**Bacillus subtilis Uncharacterized oxidoreductase YurR (yurR)**

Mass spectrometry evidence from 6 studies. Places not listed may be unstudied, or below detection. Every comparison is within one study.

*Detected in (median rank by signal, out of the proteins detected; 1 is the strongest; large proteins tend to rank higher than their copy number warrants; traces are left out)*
- spores and germinating cells [#880 of 1500 (1 study)]
- cultured cells [#960 of 1700 (4 studies, 450 to 1200)]
- pellicle biofilm [#1500 of 2500 (1 study)]

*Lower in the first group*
- Bacillus subtilis PY79 cells with stop codons in rsbRA and rsbS and deletion of other stressosome components vs Bacillus subtilis PY79 wild-type cells; rsbRA and rsbS stop codons with other stressosome component deletions vs wild type, untreated: 1.8× (n=3)